**Stationary versus exponential phase in the Staphylococcus aureus Newman cytoplasmic proteome (gel-based, Orbitrap Fusion)**

Staphylococcus aureus Newman was grown in tryptic soy broth and harvested either in exponential growth (optical density 1) or in stationary phase (optical density 7). Soluble cytoplasmic proteins were fractionated by SDS gel, digested with trypsin and quantified label-free. In this species the transition to stationary phase brings glucose exhaustion, a switch to using acetate and amino acids, and activation of the agr quorum-sensing system, which induces many secreted toxins.

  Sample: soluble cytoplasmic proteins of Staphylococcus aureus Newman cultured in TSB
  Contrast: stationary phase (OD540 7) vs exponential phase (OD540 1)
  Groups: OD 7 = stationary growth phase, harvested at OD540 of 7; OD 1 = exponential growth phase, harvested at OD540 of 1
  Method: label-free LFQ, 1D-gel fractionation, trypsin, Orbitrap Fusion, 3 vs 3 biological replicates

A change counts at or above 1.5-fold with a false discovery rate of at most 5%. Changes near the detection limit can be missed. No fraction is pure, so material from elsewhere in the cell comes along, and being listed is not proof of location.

Of 1721 proteins tested, 175 were higher and 140 lower in “OD 7” than in “OD 1”.

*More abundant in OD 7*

| Id | Name | Fold |
| --- | --- | --- |
| gi|151222530 | gamma-hemolysin component A | 260x |
| gi|151220379 | acetyl-CoA acetyltransferase-like protein | 66x |
| gi|151222531 | gamma-hemolysin component C | 59x |
| gi|151222286 | hypothetical protein NWMN_2074 | 57x |
| gi|151221285 | alpha-hemolysin precursor | 45x |
| gi|151220813 | hypothetical protein NWMN_0601 | 44x |
| gi|151222538 | dethiobiotin synthase | 36x |
| gi|151220381 | acyl-CoA dehydrogenase FadD-like protein | 33x |
| gi|151220469 | N-acetylneuraminate lyase | 33x |
| gi|151220383 | acetyl-CoA/acetoacetyl-CoA transferase | 28x |
| gi|151220333 | formate dehydrogenase | 27x |
| gi|151220380 | 3-hydroxyacyl-CoA dehydrogenase FadB-like protein | 26x |
| gi|151220815 | ABC transporter ATP-binding protein | 23x |
| gi|151222536 | biotin synthase | 23x |
| gi|151221870 | proline dehydrogenase | 23x |
| gi|151221838 | acetyl-CoA synthetase | 22x |
| gi|151222532 | gamma hemolysin, component B | 20x |
| gi|151220965 | hypothetical protein NWMN_0753 | 20x |
| gi|151220378 | staphylocoagulase precursor | 18x |
| gi|151221840 | acetoin utilization protein AcuC | 16x |
| gi|151220325 | aldehyde dehydrogenase-like protein | 15x |
| gi|151220346 | hypothetical protein NWMN_0134 | 14x |
| gi|151221839 | acetoin utilization protein | 14x |
| gi|151221063 | truncated MHC class II analog protein, partial | 13x |
| gi|151221792 | glyceraldehyde 3-phosphate dehydrogenase 2 | 13x |
| gi|151222611 | fibronectin binding protein A precursor, partial | 13x |
| gi|151222277 | arginase | 13x |
| gi|151222666 | 1-pyrroline-5-carboxylate dehydrogenase | 13x |
| gi|151222527 | phosphoglyceromutase | 12x |
| gi|151222310 | galactose-6-phosphate isomerase subunit LacB | 11x |
| gi|151220348 | sucrose-specific PTS transporter IIBC component protein | 11x |
| gi|151221798 | alkaline phosphatase synthesis transcriptional regulatory protein | 11x |
| gi|151221893 | phosphoenolpyruvate carboxykinase | 10x |
| gi|151220332 | hypothetical protein NWMN_0120 | 9.3x |
| gi|151220363 | hypothetical protein NWMN_0151 | 9.2x |
| gi|151221538 | 2-oxoglutarate dehydrogenase E1 component | 9x |
| gi|151220988 | glycine cleavage system protein H | 8.8x |
| gi|151222535 | 8-amino-7-oxononanoate synthase | 8.8x |
| gi|151221610 | hypothetical protein NWMN_1398 | 8.7x |
| gi|151222755 | N-acetylmuramoyl-L-alanine amidase | 8.5x |
| gi|151222444 | urocanate hydratase | 8.1x |
| gi|151221097 | hypothetical protein NWMN_0885 | 8x |
| gi|151220933 | sigma 54 modulation protein | 7.9x |
| gi|151221120 | hypothetical protein NWMN_0908 | 7.9x |
| gi|151220309 | capsular polysaccharide synthesis enzyme CapC | 7.8x |
| gi|151222609 | fibronectin binding protein B precursor, partial | 7.8x |
| gi|151220335 | hypothetical protein NWMN_0123 | 7.7x |
| gi|151221873 | riboflavin synthase subunit alpha | 7.5x |
| gi|151222443 | imidazolonepropionase | 7.2x |
| gi|151222210 | transcriptional regulator TenA family protein | 6.9x |
| gi|151220831 | dihydroxyacetone kinase subunit DhaK | 6.9x |
| gi|151221827 | osmotic stress-related protein | 6.7x |
| gi|151221652 | glycine dehydrogenase subunit 1 | 6.7x |
| gi|151220347 | N-acetylmuramic acid-6-phosphate etherase | 6.7x |
| gi|151222557 | glycine betaine/carnitine/choline ABC transporter | 6.6x |
| gi|151222626 | fructose-1,6-bisphosphatase | 6.5x |
| gi|151222461 | hypothetical protein NWMN_2249 | 6.5x |
| gi|151221923 | lantibiotic immunity protein F | 6.2x |
| gi|151220470 | hypothetical protein NWMN_0258 | 6.1x |
| gi|151221537 | dihydrolipoamide succinyltransferase | 5.9x |
| gi|151220308 | capsular polysaccharide synthesis enzyme CapB | 5.8x |
| gi|151220364 | hypothetical protein NWMN_0152 | 5.7x |
| gi|151221901 | hypothetical protein NWMN_1689 | 5.7x |
| gi|151221627 | maltose operon transcriptional repressor | 5.5x |
| gi|151222798 |  | 5.5x |
| gi|151221800 | citrate synthase | 5.4x |
| gi|151221799 | isocitrate dehydrogenase | 5.4x |
| gi|151220889 | hypothetical protein NWMN_0677 | 5.2x |
| gi|151222141 | succinyl-diaminopimelate desuccinylase | 5.1x |
| gi|151220970 | extracellular matrix and plasma binding protein | 4.9x |
| gi|151221590 | nucleoside diphosphate kinase | 4.8x |
| gi|151222261 | zinc and cobalt transport repressor protein | 4.8x |
| gi|151220307 | capsular polysaccharide synthesis enzyme CapA | 4.7x |
| gi|151220382 | acyl-CoA synthetase FadE-like protein | 4.7x |
| gi|151220344 | indole-3-pyruvate decarboxylase | 4.6x |
| gi|151222057 | hypothetical protein NWMN_1845 | 4.5x |
| gi|151220219 | histidine ammonia-lyase | 4.5x |
| gi|151220968 | clumping factor A | 4.5x |
| gi|151222253 | deoxyribose-phosphate aldolase | 4.5x |
| gi|151221040 | NAD-specific glutamate dehydrogenase | 4.4x |
| gi|151222298 | alkaline shock protein 23 | 4.3x |
| gi|151221626 | alpha-D-1,4-glucosidase | 4.3x |
| gi|151222207 | thiamine-phosphate pyrophosphorylase | 4.2x |
| gi|151221719 | acetyl-CoA biotin carboxylase | 4.2x |
| gi|151222020 | hypothetical protein NWMN_1808 | 4.2x |
| gi|151221718 | LamB/YcsF family protein | 3.9x |
| gi|151222323 | acetolactate synthase | 3.9x |
| gi|151221520 | tetrahydrodipicolinate acetyltransferase | 3.9x |
| gi|151221281 | hypothetical protein NWMN_1069 | 3.8x |
| gi|151221276 | nucleoside-triphosphatase | 3.8x |
| gi|151220368 | hypothetical protein NWMN_0156 | 3.7x |
| gi|151222615 | gluconate operon transcriptional repressor | 3.7x |
| gi|151221007 | hypothetical protein NWMN_0795 | 3.7x |
| gi|151221857 | hypothetical protein NWMN_1645 | 3.7x |
| gi|151222808 | N-acetyltransferase family protein | 3.6x |
| gi|151222537 | adenosylmethionine-8-amino-7-oxononanoate aminotransferase | 3.6x |
| gi|151221274 | succinate dehydrogenase iron-sulfur subunit | 3.6x |
| gi|151220727 | polysaccharide biosynthesis protein CapD | 3.6x |
| gi|151221039 | ornithine--oxo-acid transaminase | 3.5x |
| gi|151222300 | hypothetical protein NWMN_2088 | 3.5x |
| gi|151222252 | pyrimidine-nucleoside phosphorylase | 3.5x |
| gi|151221144 | bifunctional 5,10-methylene-tetrahydrofolate dehydrogenase/ 5,10-methylene-tetrahydrofolate cyclohydrolase | 3.5x |
| gi|151221721 | hypothetical protein NWMN_1509 | 3.5x |
| gi|151221651 | glycine dehydrogenase subunit 2 | 3.5x |
| gi|151220223 | hypothetical protein NWMN_0011 | 3.5x |
| gi|151221440 | hypothetical protein NWMN_1228 | 3.3x |
| gi|151221939 | hypothetical protein NWMN_1727 | 3.3x |
| gi|151222417 | D-isomer specific 2-hydroxyacid dehydrogenase family protein | 3.3x |
| gi|151220907 | hypothetical protein NWMN_0695 | 3.2x |
| gi|151220283 | acetoin reductase | 3.2x |
| gi|151222587 | NAD-dependent epimerase/dehydratase | 3.2x |
| gi|151222674 | squalene desaturase | 3.2x |
| gi|151220838 | hypothetical protein NWMN_0626 | 3.1x |
| gi|151220367 | hypothetical protein NWMN_0155 | 3.1x |
| gi|151221291 | carbamate kinase | 3.1x |
| gi|151221722 | hypothetical protein NWMN_1510 | 3.1x |
| gi|151220385 | ABC transporter substrate-binding protein | 3.1x |
| gi|151221815 | alanine dehydrogenase | 3.1x |
| gi|151221273 | succinate dehydrogenase flavoprotein subunit | 3.1x |
| gi|151220983 | OsmC-like protein | 3.1x |
| gi|151221979 | ThiJ/PfpI family protein | 3x |
| gi|151221653 | glycine cleavage system aminomethyltransferase T | 3x |
| gi|151220927 | GGDEF domain-containing protein | 3x |
| gi|151222441 | oxidoreductase, short chain dehydrogenase/reductase family protein | 3x |
| gi|151222208 | hydroxyethylthiazole kinase | 3x |
| gi|151220414 | ribokinase | 3x |
| gi|151222001 | phage head protein | 2.9x |
| gi|151222479 | malate:quinone oxidoreductase | 2.9x |
| gi|151220584 | alkyl hydroperoxide reductase subunit C | 2.9x |
| gi|151222421 | hypothetical protein NWMN_2209 | 2.9x |
| gi|151222681 | immunodominant antigen A | 2.9x |
| gi|151221816 | universal stress protein family protein | 2.9x |
| gi|151221955 | fumarate hydratase | 2.8x |
| gi|151222214 | hypothetical protein NWMN_2002 | 2.7x |
| gi|151221874 | riboflavin biosynthesis protein RibD | 2.7x |
| gi|151221872 | riboflavin biosynthesis protein | 2.7x |
| gi|151221576 | DNA replication protein DnaD | 2.7x |
| gi|151222635 | hydrolase | 2.7x |
| gi|151221071 | oligopeptide ABC transporter ATP-binding protein | 2.7x |
| gi|151222322 | alpha-acetolactate decarboxylase | 2.7x |
| gi|151220703 | serine acetyltransferase | 2.6x |
| gi|151222391 | molybdenum ABC transporter periplasmic molybdate-binding protein | 2.6x |
| gi|151220599 | hypothetical protein NWMN_0387 | 2.6x |
| gi|151221367 | succinyl-CoA synthetase subunit beta | 2.5x |
| gi|151221368 | succinyl-CoA synthetase subunit alpha | 2.5x |
| gi|151220312 | capsular polysaccharide synthesis enzyme CapF | 2.5x |
| gi|151221519 | dihydrodipicolinate reductase | 2.5x |
| gi|151222209 | phosphomethylpyrimidine kinase | 2.4x |
| gi|151221475 | aconitate hydratase | 2.4x |
| gi|151221638 | arginine repressor | 2.4x |
| gi|151221310 | hypothetical protein NWMN_1098 | 2.3x |
| gi|151222238 | aldehyde dehydrogenase family protein | 2.3x |
| gi|151220816 | iron dependent repressor | 2.3x |
| gi|151220624 | tandem lipoprotein | 2.3x |
| gi|151222633 | NAD(P)H-flavin oxidoreductase | 2.3x |
| gi|151220699 | ATP-dependent Clp protease, ATP-binding subunit ClpC | 2.2x |
| gi|151221618 | iron uptake regulatory protein | 2.2x |
| gi|151222482 | hypothetical protein NWMN_2270 | 2.2x |
| gi|151222053 | CamS sex pheromone cAM373 precursor | 2.2x |
| gi|151222756 | isochorismatase family protein | 2.2x |
| gi|151221452 | homoserine dehydrogenase | 2.2x |
| gi|151222303 | hypothetical protein NWMN_2091 | 2.1x |
| gi|151222730 | sulfite reductase flavoprotein | 2.1x |
| gi|151220625 | hypothetical protein NWMN_0413 | 2.1x |
| gi|151221630 | peptidase M20/M25/M40 family protein | 2.1x |
| gi|151221945 | peptidyl-prolyl cis/trans-isomerase | 2x |
| gi|151221518 | dihydrodipicolinate synthase | 2x |
| gi|151220313 | capsular polysaccharide synthesis enzyme CapG | 2x |
| gi|151220641 | N-acetylmuramoyl-L-alanine amidase AAA precursor | 2x |
| gi|151220724 | 2-amino-3-ketobutyrate coenzyme A ligase | 1.9x |
| gi|151221191 | pyruvate carboxylase | 1.8x |
| gi|151222422 | formate dehydrogenase-like protein | 1.8x |
| gi|151221021 | hypothetical protein NWMN_0809 | 1.8x |

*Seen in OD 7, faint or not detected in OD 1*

| Gene or accession | Description | Replicates detected |
| --- | --- | --- |
| gi|151221042 | glycerophosphoryl diester phosphodiesterase | 3/3 |
| gi|151221930 | leukocidin LukD precursor | 3/3 |

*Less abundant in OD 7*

| Gene or accession | Protein name | Fold |
| --- | --- | --- |
| gi|151221346 | 50S ribosomal protein L28 | 31x |
| gi|151220388 | L-lactate dehydrogenase | 29x |
| gi|151222706 | aspartate alpha-decarboxylase | 13x |
| gi|151220512 | hypothetical protein NWMN_0300 | 13x |
| gi|151220711 | 50S ribosomal protein L11 | 10x |
| gi|151220973 | cold-shock protein CSD family protein | 9.4x |
| gi|151221951 | hypothetical protein NWMN_1739 | 9x |
| gi|151221961 | glutamine transport ATP-binding protein | 8.9x |
| gi|151222528 | cation efflux family protein | 8.1x |
| gi|151222749 | immunodominant antigen B | 7.3x |
| gi|151221200 | phosphopantetheine adenylyltransferase | 7x |
| gi|151222814 | hypothetical protein NWMN_2602 | 7x |
| gi|151222353 | 50S ribosomal protein L24 | 6.5x |
| gi|151222435 | hypothetical protein NWMN_2223 | 6x |
| gi|151220926 | hypothetical protein NWMN_0714 | 5.5x |
| gi|151222741 | clumping factor B precursor | 5.4x |
| gi|151220713 | 50S ribosomal protein L10 | 4.9x |
| gi|151220683 | hypothetical protein NWMN_0471 | 4.9x |
| gi|151222367 | xanthine/uracil permeases family protein | 4.7x |
| gi|151221821 | thiamine biosynthesis protein ThiI | 4.6x |
| gi|151221099 | diacylglycerol glucosyltransferase | 4.6x |
| gi|151222333 | tRNA pseudouridine synthase A | 4.4x |
| gi|151221313 | hypothetical protein NWMN_1101 | 4.4x |
| gi|151221661 | metallo-beta-lactamase superfamily protein | 4.3x |
| gi|151221726 | peptidase U32 family protein | 4.2x |
| gi|151220901 | ATP-dependent DNA helicase | 4.2x |
| gi|151220233 | metallo-beta-lactamase superfamily protein | 4.2x |
| gi|151221962 | extracellular glutamine-binding protein | 4.1x |
| gi|151221177 | spermidine/putrescine ABC transporter ATP-binding protein | 4x |
| gi|151220355 | oligopeptide ABC transporter ATP-binding protein | 4x |
| gi|151221401 | hypothetical protein NWMN_1189 | 3.9x |
| gi|151221691 | hypothetical protein NWMN_1479 | 3.9x |
| gi|151222291 | hypothetical protein NWMN_2079 | 3.8x |
| gi|151221359 | signal recognition particle protein | 3.7x |
| gi|151222799 | hypothetical protein NWMN_2587 | 3.7x |
| gi|151221093 | enoyl-(acyl carrier protein) reductase | 3.7x |
| gi|151221260 | SpoU rRNA methylase family protein | 3.7x |
| gi|151221366 | ribonuclease HII | 3.7x |
| gi|151221044 | argininosuccinate synthase | 3.6x |
| gi|151220215 | recombination protein F | 3.6x |
| gi|151222356 | 50S ribosomal protein L29 | 3.6x |
| gi|151220527 | NADH-dependent flavin oxidoreductase Oye family protein | 3.6x |
| gi|151220405 | cell wall biosynthesis protein ScdA | 3.5x |
| gi|151220962 | SsrA-binding protein | 3.5x |
| gi|151221865 | hypothetical protein NWMN_1653 | 3.4x |
| gi|151221784 | 50S ribosomal protein L20 | 3.4x |
| gi|151220824 | penicillin-binding protein 4 | 3.4x |
| gi|151222247 | hypothetical protein NWMN_2035 | 3.4x |
| gi|151221159 | hypothetical protein NWMN_0947 | 3.3x |
| gi|151220676 | 50S ribosomal protein L25/general stress protein Ctc | 3.3x |
| gi|151222237 | transcription termination factor Rho | 3.2x |
| gi|151220261 | hypothetical protein NWMN_0049 | 3.2x |
| gi|151222206 | membrane protein oxaA precursor | 3.2x |
| gi|151222451 | aldose 1-epimerase precursor | 3.2x |
| gi|151222220 | F0F1 ATP synthase subunit gamma | 3.2x |
| gi|151222624 | ABC transporter ATP-binding protein | 3.2x |
| gi|151222702 | hypothetical protein NWMN_2490 | 3.1x |
| gi|151221339 | hypothetical protein NWMN_1127 | 3.1x |
| gi|151222634 | D-lactate dehydrogenase | 3.1x |
| gi|151220404 | glycosyl transferase group 2 family protein | 3x |
| gi|151221461 | guanosine 5-monophosphate oxidoreductase | 3x |
| gi|151220661 | hypothetical protein NWMN_0449 | 3x |
| gi|151222418 | hypothetical protein NWMN_2206 | 3x |
| gi|151221380 | uridylate kinase | 3x |
| gi|151221515 | ABC transporter ATP-binding protein | 3x |
| gi|151221118 | glycosyl transferase, group 1 family protein | 2.9x |
| gi|151220789 | alcohol dehydrogenase | 2.9x |
| gi|151222721 | choline dehydrogenase | 2.9x |
| gi|151221141 | quinol oxidase polypeptide I QoxB | 2.9x |
| gi|151222348 | 50S ribosomal protein L18 | 2.8x |
| gi|151222346 | 50S ribosomal protein L30 | 2.8x |
| gi|151221153 | bifunctional phosphoribosylaminoimidazolecarboxamide formyltransferase/IMP cyclohydrolase | 2.8x |
| gi|151221753 | queuine tRNA-ribosyltransferase | 2.8x |
| gi|151221727 | O-methyltransferase family protein | 2.8x |
| gi|151221894 | transposase | 2.8x |
| gi|151221348 | hypothetical protein NWMN_1136 | 2.7x |
| gi|151221018 | D-alanine-activating DltD protein | 2.7x |
| gi|151221954 | RNA pseudouridylate synthase | 2.7x |
| gi|151220664 | hypothetical protein NWMN_0452 | 2.7x |
| gi|151221696 | heat shock protein GrpE | 2.7x |
| gi|151221514 | hypothetical protein NWMN_1302 | 2.7x |
| gi|151220461 | 5-nucleotidase, lipoprotein e(P4) family protein | 2.6x |
| gi|151221807 | acetyl-CoA carboxylase subunit beta | 2.6x |
| gi|151222215 | (3R)-hydroxymyristoyl-ACP dehydratase | 2.6x |
| gi|151221552 | hypothetical protein NWMN_1340 | 2.6x |
| gi|151221001 | FeS assembly protein SufB | 2.6x |
| gi|151221311 | hypothetical protein NWMN_1099 | 2.6x |
| gi|151222139 | leukocidin/hemolysin toxin subunit F | 2.6x |
| gi|151221381 | ribosome recycling factor | 2.6x |
| gi|151221834 | tyrosyl-tRNA synthetase | 2.5x |
| gi|151221372 | DNA topoisomerase I | 2.5x |
| gi|151222243 | CTP synthetase | 2.5x |
| gi|151221615 | hypothetical protein NWMN_1403 | 2.5x |
| gi|151220712 | 50S ribosomal protein L1 | 2.5x |
| gi|151221378 | 30S ribosomal protein S2 | 2.4x |
| gi|151222340 | 30S ribosomal protein S13 | 2.4x |
| gi|151221744 | aspartyl-tRNA synthetase | 2.4x |
| gi|151220218 | hypothetical protein NWMN_0006 | 2.4x |
| gi|151221340 | ribosomal RNA large subunit methyltransferase N | 2.4x |
| gi|151221754 | S-adenosylmethionine:tRNA ribosyltransferase-isomerase | 2.4x |
| gi|151221534 | hypothetical protein NWMN_1322 | 2.4x |
| gi|151220956 | phosphoglyceromutase | 2.4x |
| gi|151221634 | 2-oxoisovalerate dehydrogenase, E1 component, beta subunit | 2.4x |
| gi|151222054 | DNA ligase, NAD-dependent | 2.4x |
| gi|151221420 | glycerol kinase | 2.3x |
| gi|151221724 | uridine kinase | 2.3x |
| gi|151221643 | acetyl-CoA carboxylase biotin carboxylase subunit | 2.3x |
| gi|151221263 | ribonuclease HIII | 2.3x |
| gi|151222375 | peptidoglycan pentaglycine interpeptide biosynthesis protein | 2.3x |
| gi|151220242 | hypothetical protein NWMN_0030 | 2.3x |
| gi|151221202 | hypothetical protein NWMN_0990 | 2.3x |
| gi|151221164 | cytochrome D ubiquinol oxidase, subunit I | 2.3x |
| gi|151221674 | hypothetical protein NWMN_1462 | 2.2x |
| gi|151220828 | ferrichrome transport ATP-binding protein fhuA | 2.2x |
| gi|151222134 | phage exonuclease | 2.2x |
| gi|151222363 | 50S ribosomal protein L4 | 2.2x |
| gi|151221384 | hypothetical protein NWMN_1172 | 2.2x |
| gi|151221323 | aspartate carbamoyltransferase catalytic subunit | 2.2x |
| gi|151222337 | 50S ribosomal protein L17 | 2.2x |
| gi|151221326 | carbamoyl phosphate synthase large subunit | 2.2x |
| gi|151221148 | phosphoribosylformylglycinamidine synthase I | 2.1x |
| gi|151221693 | ribosomal protein L11 methyltransferase | 2.1x |
| gi|151221015 | D-alanine--poly(phosphoribitol) ligase subunit 1 | 2.1x |
| gi|151221561 | alanine dehydrogenase | 2x |
| gi|151221328 | orotate phosphoribosyltransferase | 2x |
| gi|151220715 | hypothetical protein NWMN_0503 | 2x |
| gi|151220706 | hypothetical protein NWMN_0494 | 2x |
| gi|151221805 | 6-phosphofructokinase | 2x |
| gi|151220913 | ribonucleotide-diphosphate reductase subunit beta | 2x |
| gi|151220228 | adenylosuccinate synthetase | 1.9x |
| gi|151221331 | hypothetical protein NWMN_1119 | 1.9x |
| gi|151221748 | GTP pyrophosphokinase | 1.9x |
| gi|151222181 | S1 RNA-binding domain-containing protein | 1.9x |
| gi|151221578 | DnaQ family exonuclease | 1.9x |
| gi|151222707 | pantoate--beta-alanine ligase | 1.8x |
| gi|151221162 | phosphoenolpyruvate-protein phosphatase | 1.8x |
| gi|151220387 | flavohemoprotein | 1.8x |
| gi|151221773 | glutamate-1-semialdehyde aminotransferase | 1.8x |
| gi|151221566 | hypothetical protein NWMN_1354 | 1.8x |
| gi|151222338 | DNA-directed RNA polymerase subunit alpha | 1.7x |

In stationary phase, gamma-hemolysin components, alpha-hemolysin and leukocidin D rise strongly, as expected from quorum-sensing-driven toxin production. So do enzymes for fatty acid and acetate use (acetyl-CoA synthetase, FadB- and FadD-like proteins, acetoin utilization proteins), the gluconeogenic glyceraldehyde-3-phosphate dehydrogenase 2, and proline and arginine catabolism. L-lactate dehydrogenase, cold-shock protein and ribosomal proteins fall. Secreted toxins appear here because the cytoplasmic extract also captures cell-associated or not-yet-exported protein.